# otnK 3-oxo-tetronate kinase, Escherichia coli

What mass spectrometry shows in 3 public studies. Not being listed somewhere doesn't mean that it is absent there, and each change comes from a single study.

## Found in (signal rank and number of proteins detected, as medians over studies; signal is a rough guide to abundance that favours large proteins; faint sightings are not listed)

- cultured cells: rank 1500 of 2200 (2 studies)

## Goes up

- human serum vs RPMI medium, 2 h — Escherichia coli clinical strain MS14384 cells — 8x (n=6)

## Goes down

- nitroxoline-resistant mutant M7 vs wild type — Escherichia coli ATCC 25922 grown to early stationary phase in Mueller-Hinton broth — 2.2x (n=4)
- nitroxoline-resistant mutant M10 vs wild type — Escherichia coli ATCC 25922 grown to early stationary phase in Mueller-Hinton broth — 2.7x (n=4)